# C4B63_59g117 – EF-hand domain-containing family member C2 in Trypanosoma cruzi

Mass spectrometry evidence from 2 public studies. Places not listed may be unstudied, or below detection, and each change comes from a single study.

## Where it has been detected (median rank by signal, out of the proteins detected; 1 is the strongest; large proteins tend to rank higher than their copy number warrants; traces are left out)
trypomastigotes	no. 1100 of 2300 (1 study)
cultured cells (Trypanosoma cruzi with Rattus norvegicus)	no. 1700 of 3100 (1 study)
cultured cells	no. 2100 of 3200 (1 study)

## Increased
metacyclic trypomastigotes vs epimastigotes — Trypanosoma cruzi Sylvio X10 metacyclic trypomastigotes purified from culture vs Trypanosoma cruzi Sylvio X10 epimastigotes from axenic culture — 3.4-fold (n=4)
cell-derived trypomastigotes vs epimastigotes — Trypanosoma cruzi Sylvio X10 cell culture-derived trypomastigotes from infected H9-C2 cardiomyocyte cultures vs Trypanosoma cruzi Sylvio X10 epimastigotes from axenic culture — 3.3-fold (n=4)